## Mylk4, Myosin light chain kinase family member 4 in Mus musculus

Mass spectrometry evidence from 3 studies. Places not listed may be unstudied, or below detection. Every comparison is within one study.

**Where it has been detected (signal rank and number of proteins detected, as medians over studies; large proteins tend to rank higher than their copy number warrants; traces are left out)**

• IMG microglial cells: rank 5700 of 8100 (1 study)

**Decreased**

• muscle-specific Taz knockout vs wild type, both on high-fat diet with fish oil [gastrocnemius muscle of adult male mice]: 2.5-fold (n=4)

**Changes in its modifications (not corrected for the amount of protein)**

• S100 phosphorylation (Q5SUV5): enalapril and metoprolol vs saline, in sham-operated mice [left ventricle tissue of adult mice]: 3.5-fold lower (n=6)